Caenorhabditis elegans F54C8.1 (Probable 3-hydroxyacyl-CoA dehydrogenase F54C8.1)

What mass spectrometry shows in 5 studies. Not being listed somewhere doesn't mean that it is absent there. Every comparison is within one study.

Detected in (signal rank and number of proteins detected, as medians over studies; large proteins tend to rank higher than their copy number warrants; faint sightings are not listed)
• whole body  #1900 of 5800 (2 studies, 680 to 3100)
• whole organism  #3100 of 5300 (1 study)
• young adult  #3400 of 5400 (1 study)

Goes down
• day 6 vs day 0, wild type — insoluble protein aggregates from Caenorhabditis elegans — quantified only in wt D0 (n=3)